Title: Homo sapiens SNPH Syntaphilin

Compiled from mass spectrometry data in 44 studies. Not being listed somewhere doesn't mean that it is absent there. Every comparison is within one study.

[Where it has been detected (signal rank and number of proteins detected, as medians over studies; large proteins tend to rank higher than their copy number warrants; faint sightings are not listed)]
* motor cortex  no. 640 of 3000 (1 study)
* CA1 region of hippocampus  no. 990 of 5300 (1 study)
* entorhinal cortex  no. 1000 of 4800 (1 study)
* perirhinal cortex  no. 1100 of 4900 (1 study)
* prefrontal cortex  no. 1500 of 8500 (1 study)
* hippocampus  no. 1300 of 4800 (3 studies, 1100 to 2500)
* white matter  no. 1600 of 6900 (1 study)
* parietal cortex  no. 1200 of 3700 (1 study)
* iPSC-derived cortical neurons  no. 1400 of 4600 (1 study)
* temporal lobe  no. 1300 of 3800 (1 study)
* hippocampal graft (Homo sapiens with Mus musculus)  no. 1900 of 7600 (1 study)
* premotor cortex  no. 1400 of 3700 (1 study)
* temporal cortex  no. 1700 of 4800 (2 studies, 1200 to 2200)
* cerebral cortex  no. 1900 of 5500 (4 studies, 1400 to 3500)
* sensorimotor cortex  no. 1500 of 3200 (1 study)
* occipital cortex  no. 1700 of 3800 (1 study)
* middle temporal gyrus  no. 1600 of 3200 (1 study)
* frontal cortex  no. 1800 of 3700 (3 studies, 1700 to 4100)
* substantia nigra  no. 2200 of 5000 (2 studies, 1900 to 2500)
* dorsolateral prefrontal cortex  no. 1700 of 2800 (1 study)
* cerebellum  no. 1900 of 3400 (2 studies, 1400 to 2400)
* mammary xenograft tumor (Homo sapiens with Mus musculus)  no. 3600 of 8300 (1 study)
* cortical organoids  no. 3700 of 6100 (1 study)
* iPSC-derived neurons  no. 4100 of 7500 (2 studies, 4000 to 4100)
* dentate gyrus  no. 3300 of 4900 (1 study)
* midbrain organoids  no. 3800 of 6300 (1 study)
* induced neurons  no. 4500 of 8000 (2 studies, 4300 to 4700)
* pancreatic neuroendocrine neoplasm  no. 4800 of 7000 (1 study)

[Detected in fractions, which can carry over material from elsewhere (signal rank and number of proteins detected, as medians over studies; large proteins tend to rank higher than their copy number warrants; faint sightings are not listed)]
* cerebral cortex, synaptoneurosomes  no. 1000 of 5400 (1 study)
* retina, lysis buffer extract  no. 1100 of 4400 (1 study)
* angular gyrus, Sarkosyl-soluble fraction  no. 1100 of 4000 (1 study)
* angular gyrus, sarkosyl-insoluble fraction  no. 2000 of 7500 (1 study)

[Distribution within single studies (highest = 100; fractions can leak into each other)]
* MDA-MB-453 cells 100, SUM185PE cells 89, MDA-MB-468 cells 33, HCC1937 cells 27, down to HCC1599 cells 17

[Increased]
* cortical organoids (IDMA medium) vs undifferentiated iPSCs [10-week cortical organoids differentiated from human induced pluripotent stem cells vs human induced pluripotent stem cells (UCLiOO017-A-1 line)]: quantified only in IDMA organoid (n=3)
* cortical organoids (BrainPhys medium) vs undifferentiated iPSCs [10-week cortical organoids differentiated from human induced pluripotent stem cells vs human induced pluripotent stem cells (UCLiOO017-A-1 line)]: quantified only in BrainPhys organoid (n=3)
* 14 days of differentiation (PBS) vs undifferentiated [human neural stem cells differentiated in culture for 14 days vs human neural stem cells in culture]: quantified only in PBS (n=3)
* Sendai virus infection vs uninfected [subcellular fractions of human fibroblast cells]: 3.4x (n=3)
* Sendai virus (4 h) vs uninfected [human fibroblast cells]: 1.3x (n=2)
* Sendai virus (6 h) vs uninfected [human fibroblast cells]: 3.2x (n=2)
* Sendai virus (8 h) vs uninfected [human fibroblast cells]: 5.4x (n=2)
* MG132 (from 2 h after infection) vs no MG132, in vaccinia virus infection at 12 h [human HFFF-TERT fibroblasts]: 2.1x (n=3)
* Ngn2-induced neurons (18 days) vs hiPSCs [human hiPSC-derived Ngn2-induced neurons vs human hiPSCs]: 6.2x (n=2)
* day 1 vs day 0 of neuronal differentiation [H9 human embryonic stem cells differentiating into induced neurons by NGN2 induction]: 3.1x (n=2)
* day 2 vs day 0 of neuronal differentiation [H9 human embryonic stem cells differentiating into induced neurons by NGN2 induction]: 3.6x (n=2)
* day 4 vs day 0 of neuronal differentiation [H9 human embryonic stem cells differentiating into induced neurons by NGN2 induction]: 2x (n=2)
* day 6 vs day 0 of neuronal differentiation [H9 human embryonic stem cells differentiating into induced neurons by NGN2 induction]: 2.1x (n=2); this study has 3 more such comparisons
* 9 days of differentiation vs undifferentiated iPSCs [human iPSC-derived NGN2-induced glial-free excitatory neurons (igNeurons) differentiated from iPSCs]: quantified only in Day 9 (n=3)
* day 15 vs day 9 of differentiation [human iPSC-derived NGN2-induced glial-free excitatory neurons (igNeurons) differentiated from iPSCs]: 3.2x (n=3)
* day 40 neurons vs undifferentiated iPSCs [human iPSC-derived NGN2-induced glial-free excitatory neurons (igNeurons) differentiated from iPSCs]: quantified only in Day 40 (n=3)
* day 7 of neuronal induction vs undifferentiated iPSCs [human iPSC-derived cells carrying doxycycline-inducible NGN2, cultured feeder-free]: quantified only in Day 7 neurons (n=3)
* day 14 of neuronal induction vs undifferentiated iPSCs [human iPSC-derived cells carrying doxycycline-inducible NGN2, cultured feeder-free]: quantified only in Day 14 neurons (n=3)
* day 7 of neuronal differentiation vs undifferentiated iPSCs [human KOLF2.1J iPSCs differentiated into neurons in culture]: 4.1x (n=5)
* day 10 of neuronal differentiation vs undifferentiated iPSCs [human KOLF2.1J iPSCs differentiated into neurons in culture]: 10x (n=5)
* day 14 of neuronal differentiation vs undifferentiated iPSCs [human KOLF2.1J iPSCs differentiated into neurons in culture]: 17x (n=5)
* day 21 of neuronal differentiation vs undifferentiated iPSCs [human KOLF2.1J iPSCs differentiated into neurons in culture]: 28x (n=5)
* day 28 of neuronal differentiation vs undifferentiated iPSCs [human KOLF2.1J iPSCs differentiated into neurons in culture]: 45x (n=5)
* A-83-01 vs no inhibitor, both with TGFb [human LX2 hepatic stellate cells]: 3.8x (n=3)

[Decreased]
* H1N1 (MOI 5, 5 days) vs mock infection [human iPSC-derived (KOLF2.1J) neurons differentiated for 21 days]: 1.6x (n=3)
* HSV-1 (MOI 0.1, 5 days) vs mock infection [human iPSC-derived (KOLF2.1J) neurons differentiated for 21 days]: 2.5x (n=3)
* HSV-1 (MOI 1, 5 days) vs mock infection [human iPSC-derived (KOLF2.1J) neurons differentiated for 21 days]: 3.1x (n=3)
* HSV-1 (MOI 5, 5 days) vs mock infection [human iPSC-derived (KOLF2.1J) neurons differentiated for 21 days]: 2.7x (n=3)

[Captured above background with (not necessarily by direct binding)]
* p62 pull-down vs IgG control, untreated cells [anti-p62 immunoprecipitates from human A549 cells vs IgG control immunoprecipitates from human A549 cells]: quantified only in p62 IP untreated (n=4)

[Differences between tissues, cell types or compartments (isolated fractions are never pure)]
* density fraction 7 (mitochondria-enriched EVs) vs fraction 4 (endo-lysosomal-enriched EVs) [extracellular vesicles isolated by density gradient from postmortem brain tissue of individuals with Alzheimer's disease]: 6.4x higher (n=8)
* density fraction 8 vs fraction 1 [extracellular vesicles isolated by density gradient from postmortem brain tissue of individuals with Alzheimer's disease]: 47x higher (n=5)

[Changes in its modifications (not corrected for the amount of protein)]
* S49 phosphorylation (O15079): 1 day vs 0 min of differentiation [human pluripotent stem cells differentiating into cerebral organoids]: 1.7x lower (n=4)
* S49 phosphorylation (O15079): 4 days vs 0 min of differentiation [human pluripotent stem cells differentiating into cerebral organoids]: 2.4x lower (n=4)